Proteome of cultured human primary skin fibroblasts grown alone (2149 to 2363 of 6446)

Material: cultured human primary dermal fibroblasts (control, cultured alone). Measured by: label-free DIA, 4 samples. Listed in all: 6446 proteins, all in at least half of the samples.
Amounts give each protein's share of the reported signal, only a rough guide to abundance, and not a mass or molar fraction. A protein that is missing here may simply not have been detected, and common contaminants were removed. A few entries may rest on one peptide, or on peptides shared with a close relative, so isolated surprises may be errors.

rank,gene name,accession,protein,share (ppm),found in
2149,OTUB1,Q96FW1,Ubiquitin thioesterase OTUB1,66,4/4
2150,ATP6V0A1,Q93050,V-type proton ATPase 116 kDa subunit a 1,66,4/4
2151,NUP85,Q9BW27,Nuclear pore complex protein Nup85,66,4/4
2152,CHMP1A,Q9HD42,Charged multivesicular body protein 1a,66,4/4
2153,RFTN1,Q14699,Raftlin,66,4/4
2154,SKIC8,Q9GZS3,Superkiller complex protein 8,66,4/4
2155,ADSL,P30566,Adenylosuccinate lyase,66,4/4
2156,ZDHHC20,Q5W0Z9,Palmitoyltransferase ZDHHC20,66,4/4
2157,OSGEP,Q9NPF4,tRNA N6-adenosine threonylcarbamoyltransferase,66,4/4
2158,COL5A1,P20908,Collagen alpha-1(V) chain,66,4/4
2159,ARHGAP17,Q68EM7,Rho GTPase-activating protein 17,66,4/4
2160,CRYZL1,O95825,Quinone oxidoreductase-like protein 1,66,4/4
2161,SNRNP40,Q96DI7,U5 small nuclear ribonucleoprotein 40 kDa protein,66,4/4
2162,USP9X,Q93008,Ubiquitin carboxyl-terminal hydrolase 9X,66,4/4
2163,USP7,Q93009,Ubiquitin carboxyl-terminal hydrolase 7,66,4/4
2164,ERGIC3,Q9Y282,Endoplasmic reticulum-Golgi intermediate compartment protein 3,66,4/4
2165,PMM2,O15305,Phosphomannomutase 2,66,4/4
2166,ASL,P04424,Argininosuccinate lyase,65,4/4
2167,DUSP3,P51452,Dual specificity protein phosphatase 3,65,4/4
2168,UBTF,P17480,Nucleolar transcription factor 1,65,4/4
2169,PYCR2,Q96C36,Pyrroline-5-carboxylate reductase 2,65,4/4
2170,SEMA3C,Q99985,Semaphorin-3C,65,4/4
2171,SCAMP4,Q969E2,Secretory carrier-associated membrane protein 4,65,4/4
2172,SART1,O43290,U4/U6.U5 tri-snRNP-associated protein 1,65,4/4
2173,NCBP1,Q09161,Nuclear cap-binding protein subunit 1,65,4/4
2174,NLN,Q9BYT8,"Neurolysin, mitochondrial",65,4/4
2175,TAB1,Q15750,TGF-beta-activated kinase 1 and MAP3K7-binding protein 1,65,4/4
2176,AIDA,Q96BJ3,"Axin interactor, dorsalization-associated protein",65,4/4
2177,ELOVL5,Q9NYP7,Very long chain fatty acid elongase 5,65,4/4
2178,ABI2,Q9NYB9,Abl interactor 2,65,4/4
2179,ATAD5,Q96QE3,ATPase family AAA domain-containing protein 5,65,4/4
2180,YIPF3,Q9GZM5,Protein YIPF3,65,4/4
2181,ENOPH1,Q9UHY7,Enolase-phosphatase E1,65,4/4
2182,ATXN2,Q99700,Ataxin-2,64,4/4
2183,ADGRA2,Q96PE1,Adhesion G protein-coupled receptor A2,64,4/4
2184,MAP2K1,Q02750,Dual specificity mitogen-activated protein kinase kinase 1,64,4/4
2185,SLC25A13,Q9UJS0,"Electrogenic aspartate/glutamate antiporter SLC25A13, mitochondrial",64,4/4
2186,SULF1,Q8IWU6,Extracellular sulfatase Sulf-1,64,4/4
2187,MTHFD2,P13995,"Bifunctional methylenetetrahydrofolate dehydrogenase/cyclohydrolase, mitochondrial",64,4/4
2188,PITPNB,P48739,Phosphatidylinositol transfer protein beta isoform,64,4/4
2189,C11orf98,E9PRG8,Uncharacterized protein C11orf98,64,4/4
2190,GIPC1,O14908,PDZ domain-containing protein GIPC1,64,4/4
2191,LNPEP,Q9UIQ6,Leucyl-cystinyl aminopeptidase,64,4/4
2192,FSTL1,Q12841,Follistatin-related protein 1,64,4/4
2193,MAP7D1,Q3KQU3,MAP7 domain-containing protein 1,64,4/4
2194,CUL7,Q14999,Cullin-7,64,4/4
2195,SNX29,Q8TEQ0,Sorting nexin-29,64,4/4
2196,PDXDC1,Q6P996,Pyridoxal-dependent decarboxylase domain-containing protein 1,64,4/4
2197,BAZ1B,Q9UIG0,Tyrosine-protein kinase BAZ1B,64,4/4
2198,LMF2,Q9BU23,Lipase maturation factor 2,64,4/4
2199,SPTLC2,O15270,Serine palmitoyltransferase 2,64,4/4
2200,STK10,O94804,Serine/threonine-protein kinase 10,64,4/4
2201,GALM,Q96C23,Galactose mutarotase,64,4/4
2202,MSH3,P20585,DNA mismatch repair protein Msh3,64,4/4
2203,SH3KBP1,Q96B97,SH3 domain-containing kinase-binding protein 1,64,4/4
2204,IFIT2,P09913,Interferon-induced protein with tetratricopeptide repeats 2,64,4/4
2205,PWP1,Q13610,Periodic tryptophan protein 1 homolog,64,4/4
2206,CBLL1,Q75N03,E3 ubiquitin-protein ligase Hakai,63,4/4
2207,RRM1,P23921,Ribonucleoside-diphosphate reductase large subunit,63,4/4
2208,NDUFB6,O95139,NADH dehydrogenase [ubiquinone] 1 beta subcomplex subunit 6,63,4/4
2209,TRPV2,Q9Y5S1,Transient receptor potential cation channel subfamily V member 2,63,4/4
2210,UQCRFS1,P47985,"Cytochrome b-c1 complex subunit Rieske, mitochondrial",63,4/4
2211,COX7A2,P14406,"Cytochrome c oxidase subunit 7A2, mitochondrial",63,4/4
2212,PPFIBP1,Q86W92,Liprin-beta-1,63,4/4
2213,CLMP,Q9H6B4,CXADR-like membrane protein,63,4/4
2214,GALNT5,Q7Z7M9,Polypeptide N-acetylgalactosaminyltransferase 5,63,4/4
2215,DRG2,P55039,Developmentally-regulated GTP-binding protein 2,63,4/4
2216,TMBIM1,Q969X1,Protein lifeguard 3,63,4/4
2217,NCBP2,P52298,Nuclear cap-binding protein subunit 2,63,4/4
2218,DARS2,Q6PI48,"Aspartate--tRNA ligase, mitochondrial",63,4/4
2219,PRPF4,O43172,U4/U6 small nuclear ribonucleoprotein Prp4,63,4/4
2220,SRSF4,Q08170,Serine/arginine-rich splicing factor 4,63,4/4
2221,APOBEC3C,Q9NRW3,DNA dC->dU-editing enzyme APOBEC-3C,63,4/4
2222,DYNC1I2,Q13409,Cytoplasmic dynein 1 intermediate chain 2,63,4/4
2223,GADD45GIP1,Q8TAE8,Large ribosomal subunit protein mL64,63,4/4
2224,SLC17A5,Q9NRA2,Sialin,63,4/4
2225,HTATIP2,Q9BUP3,Protein HTATIP2,63,4/4
2226,FDFT1,P37268,Squalene synthase,63,4/4
2227,NTMT1,Q9BV86,N-terminal Xaa-Pro-Lys N-methyltransferase 1,63,4/4
2228,HMGCS1,Q01581,"Hydroxymethylglutaryl-CoA synthase, cytoplasmic",63,4/4
2229,NUMB,P49757,Protein numb homolog,63,4/4
2230,NOL9,Q5SY16,Polynucleotide 5'-hydroxyl-kinase NOL9,63,4/4
2231,MRPL38,Q96DV4,Large ribosomal subunit protein mL38,63,4/4
2232,HMGN2,P05204,Non-histone chromosomal protein HMG-17,63,4/4
2233,ENSEMBL:ENSBTAP00000032840,ENSEMBL:ENSBTAP00000032840,"(Bos taurus) similar to apolipoprotein B, partial",63,4/4
2234,EMC7,Q9NPA0,Endoplasmic reticulum membrane protein complex subunit 7,63,4/4
2235,DCTN5,Q9BTE1,Dynactin subunit 5,62,4/4
2236,MINPP1,Q9UNW1,Multiple inositol polyphosphate phosphatase 1,62,4/4
2237,TSR1,Q2NL82,Pre-rRNA-processing protein TSR1 homolog,62,4/4
2238,SP100,P23497,Nuclear autoantigen Sp-100,62,4/4
2239,ATG7,O95352,Ubiquitin-like modifier-activating enzyme ATG7,62,4/4
2240,ARPP19,P56211,cAMP-regulated phosphoprotein 19,62,4/4
2241,ARFGAP3,Q9NP61,ADP-ribosylation factor GTPase-activating protein 3,62,4/4
2242,AP3M2,P53677,AP-3 complex subunit mu-2,62,4/4
2243,MRPL39,Q9NYK5,Large ribosomal subunit protein mL39,62,4/4
2244,NAV1,Q8NEY1,Neuron navigator 1,62,4/4
2245,ATP6V1G1,O75348,V-type proton ATPase subunit G 1,62,4/4
2246,PPCS,Q9HAB8,Phosphopantothenate--cysteine ligase,62,4/4
2247,EIF2B3,Q9NR50,Translation initiation factor eIF2B subunit gamma,62,4/4
2248,KIAA2013,Q8IYS2,Uncharacterized protein KIAA2013,61,4/4
2249,VBP1,P61758,Prefoldin subunit 3,61,4/4
2250,DNAJC10,Q8IXB1,DnaJ homolog subfamily C member 10,61,4/4
2251,ITGB6,P18564,Integrin beta-6,61,4/4
2252,MRPL40,Q9NQ50,Large ribosomal subunit protein mL40,61,4/4
2253,EIF2B4,Q9UI10,Translation initiation factor eIF2B subunit delta,61,4/4
2254,TRIM5,Q9C035,Tripartite motif-containing protein 5,61,4/4
2255,SMS,P52788,Spermine synthase,61,4/4
2256,PMPCB,O75439,Mitochondrial-processing peptidase subunit beta,61,4/4
2257,DTD1,Q8TEA8,D-aminoacyl-tRNA deacylase 1,61,4/4
2258,ACADS,P16219,"Short-chain specific acyl-CoA dehydrogenase, mitochondrial",61,4/4
2259,GUK1,Q16774,Guanylate kinase,61,4/4
2260,TMEM30A,Q9NV96,Cell cycle control protein 50A,61,4/4
2261,STXBP1,P61764,Syntaxin-binding protein 1,61,4/4
2262,OAS1,P00973,2'-5'-oligoadenylate synthase 1,61,4/4
2263,POTEKP,Q9BYX7,Putative beta-actin-like protein 3,61,4/4
2264,TMED4,Q7Z7H5,Transmembrane emp24 domain-containing protein 4,61,4/4
2265,SNRPB2,P08579,U2 small nuclear ribonucleoprotein B'',61,4/4
2266,ATP5MJ,P56378,"ATP synthase F(0) complex subunit j, mitochondrial",61,4/4
2267,PLS1,Q14651,Plastin-1,61,4/4
2268,IDH3A,P50213,"Isocitrate dehydrogenase [NAD] subunit alpha, mitochondrial",61,4/4
2269,NDUFB3,O43676,NADH dehydrogenase [ubiquinone] 1 beta subcomplex subunit 3,61,4/4
2270,ARHGEF7,Q14155,Rho guanine nucleotide exchange factor 7,61,4/4
2271,POLR1C,O15160,DNA-directed RNA polymerases I and III subunit RPAC1,61,4/4
2272,HSPB6,O14558,Heat shock protein beta-6,61,4/4
2273,GPKOW,Q92917,G-patch domain and KOW motifs-containing protein,61,4/4
2274,PLEKHO2,Q8TD55,Pleckstrin homology domain-containing family O member 2,60,4/4
2275,SMARCC2,Q8TAQ2,SWI/SNF complex subunit SMARCC2,60,4/4
2276,NOL6,Q9H6R4,Nucleolar protein 6,60,4/4
2277,RPS6KA3,P51812,Ribosomal protein S6 kinase alpha-3,60,4/4
2278,MRE11,P49959,Double-strand break repair protein MRE11,60,4/4
2279,SLC12A2,P55011,Solute carrier family 12 member 2,60,4/4
2280,NEU1,Q99519,Sialidase-1,60,4/4
2281,CDS2,O95674,Phosphatidate cytidylyltransferase 2,60,4/4
2282,SEC24A,O95486,Protein transport protein Sec24A,60,4/4
2283,VCAN,P13611,Versican core protein,60,4/4
2284,WASH3P/WASH2P,C4AMC7,Putative WAS protein family homolog 3,60,4/4
2285,OPA1,O60313,"Dynamin-like GTPase OPA1, mitochondrial",60,4/4
2286,BMP2K,Q9NSY1,BMP-2-inducible protein kinase,60,4/4
2287,ARAP1,Q96P48,"Arf-GAP with Rho-GAP domain, ANK repeat and PH domain-containing protein 1",60,4/4
2288,UBA7,P41226,Ubiquitin-like modifier-activating enzyme 7,60,4/4
2289,MRPL19,P49406,Large ribosomal subunit protein bL19m,60,4/4
2290,PDCD11,Q14690,Protein RRP5 homolog,60,4/4
2291,ATXN10,Q9UBB4,Ataxin-10,60,4/4
2292,SPO16,Q5VVC0,Protein SPO16 homolog,60,3/4
2293,CEBPB,P17676,CCAAT/enhancer-binding protein beta,60,4/4
2294,SLC35F6,Q8N357,Solute carrier family 35 member F6,60,4/4
2295,WLS,Q5T9L3,Protein wntless homolog,60,4/4
2296,CHMP2A,O43633,Charged multivesicular body protein 2a,60,4/4
2297,ME1,P48163,NADP-dependent malic enzyme,60,4/4
2298,FAHD2A,Q96GK7,"Oxaloacetate tautomerase FAHD2A, mitochondrial",60,4/4
2299,QSOX2,Q6ZRP7,Sulfhydryl oxidase 2,60,4/4
2300,MORF4L2,Q15014,Mortality factor 4-like protein 2,59,4/4
2301,RPL7L1,Q6DKI1,Ribosomal protein uL30-like,59,4/4
2302,UCHL5,Q9Y5K5,Ubiquitin carboxyl-terminal hydrolase isozyme L5,59,4/4
2303,NDUFB7,P17568,NADH dehydrogenase [ubiquinone] 1 beta subcomplex subunit 7,59,4/4
2304,TRIP13,Q15645,Pachytene checkpoint protein 2 homolog,59,4/4
2305,ROCK2,O75116,Rho-associated protein kinase 2,59,4/4
2306,DLGAP4,Q9Y2H0,Disks large-associated protein 4,59,4/4
2307,S100A6,P06703,Protein S100-A6,59,4/4
2308,PDCD6,O75340,Programmed cell death protein 6,59,4/4
2309,PMVK,Q15126,Phosphomevalonate kinase,59,4/4
2310,VKORC1L1,Q8N0U8,Vitamin K epoxide reductase complex subunit 1-like protein 1,59,4/4
2311,CYRIB,Q9NUQ9,CYFIP-related Rac1 interactor B,59,4/4
2312,RMDN1,Q96DB5,Regulator of microtubule dynamics protein 1,59,4/4
2313,BLM,P54132,RecQ-like DNA helicase BLM,59,4/4
2314,ENSA,O43768,Alpha-endosulfine,59,4/4
2315,LRRFIP1,Q32MZ4,Leucine-rich repeat flightless-interacting protein 1,59,4/4
2316,PPM1F,P49593,Protein phosphatase 1F,59,4/4
2317,SLC2A10,O95528,"Solute carrier family 2, facilitated glucose transporter member 10",59,4/4
2318,USP47,Q96K76,Ubiquitin carboxyl-terminal hydrolase 47,59,4/4
2319,THUMPD1,Q9NXG2,THUMP domain-containing protein 1,59,4/4
2320,PPP5C,P53041,Serine/threonine-protein phosphatase 5,59,4/4
2321,POLR3A,O14802,DNA-directed RNA polymerase III subunit RPC1,59,4/4
2322,LPAR1,Q92633,Lysophosphatidic acid receptor 1,59,4/4
2323,GOSR1,O95249,Golgi SNAP receptor complex member 1,59,4/4
2324,ACYP1,P07311,Acylphosphatase-1,59,4/4
2325,LAS1L,Q9Y4W2,Ribosomal biogenesis protein LAS1L,59,4/4
2326,ALDH1B1,P30837,"Aldehyde dehydrogenase X, mitochondrial",59,4/4
2327,SEC14L1,Q92503,SEC14-like protein 1,59,4/4
2328,ARF5,P84085,ADP-ribosylation factor 5,59,4/4
2329,BCKDHA,P12694,"2-oxoisovalerate dehydrogenase subunit alpha, mitochondrial",59,4/4
2330,PRPSAP1,Q14558,Phosphoribosyl pyrophosphate synthase-associated protein 1,59,4/4
2331,RAP2B,P61225,Ras-related protein Rap-2b,58,4/4
2332,TRMT1L,Q7Z2T5,tRNA (guanine(27)-N(2))-dimethyltransferase,58,4/4
2333,IER3IP1,Q9Y5U9,Immediate early response 3-interacting protein 1,58,4/4
2334,ARPC5L,Q9BPX5,Actin-related protein 2/3 complex subunit 5-like protein,58,4/4
2335,SPAG9,O60271,C-Jun-amino-terminal kinase-interacting protein 4,58,4/4
2336,ACADSB,P45954,"Short/branched chain specific acyl-CoA dehydrogenase, mitochondrial",58,4/4
2337,LAMTOR1,Q6IAA8,Ragulator complex protein LAMTOR1,58,4/4
2338,ALDH4A1,P30038,"Delta-1-pyrroline-5-carboxylate dehydrogenase, mitochondrial",58,4/4
2339,NEGR1,Q7Z3B1,Neuronal growth regulator 1,58,4/4
2340,VIRMA,Q69YN4,Protein virilizer homolog,58,4/4
2341,GSTK1,Q9Y2Q3,Glutathione S-transferase kappa 1,58,4/4
2342,TMEM181,Q9P2C4,Transmembrane protein 181,58,4/4
2343,PLOD2,O00469,"Procollagen-lysine,2-oxoglutarate 5-dioxygenase 2",58,4/4
2344,UBTD1,Q9HAC8,Ubiquitin domain-containing protein 1,58,4/4
2345,FBXL20,Q96IG2,F-box/LRR-repeat protein 20,58,4/4
2346,P3H4,Q92791,Endoplasmic reticulum protein SC65,58,4/4
2347,VPS11,Q9H270,Vacuolar protein sorting-associated protein 11 homolog,58,4/4
2348,RANBP9,Q96S59,Ran-binding protein 9,58,4/4
2349,UBE2V2,Q15819,Ubiquitin-conjugating enzyme E2 variant 2,58,4/4
2350,TMEM87B,Q96K49,Transmembrane protein 87B,58,4/4
2351,ANTXR1,Q9H6X2,Anthrax toxin receptor 1,58,4/4
2352,RBMXL1,Q96E39,"RNA binding motif protein, X-linked-like-1",58,4/4
2353,RRP9,O43818,U3 small nucleolar RNA-interacting protein 2,57,4/4
2354,VPS26B,Q4G0F5,Vacuolar protein sorting-associated protein 26B,57,4/4
2355,NRBP1,Q9UHY1,Nuclear receptor-binding protein,57,4/4
2356,ATP5ME,P56385,"ATP synthase F(0) complex subunit e, mitochondrial",57,4/4
2357,TRIQK,Q629K1,Triple QxxK/R motif-containing protein,57,4/4
2358,LAMB1,P07942,Laminin subunit beta-1,57,4/4
2359,MRPL9,Q9BYD2,Large ribosomal subunit protein bL9m,57,4/4
2360,SCD,O00767,Stearoyl-CoA desaturase,57,4/4
2361,B4GALT1,P15291,"Beta-1,4-galactosyltransferase 1",57,4/4
2362,WDR18,Q9BV38,WD repeat-containing protein 18,57,4/4
2363,NAT14,Q8WUY8,Probable N-acetyltransferase 14,57,4/4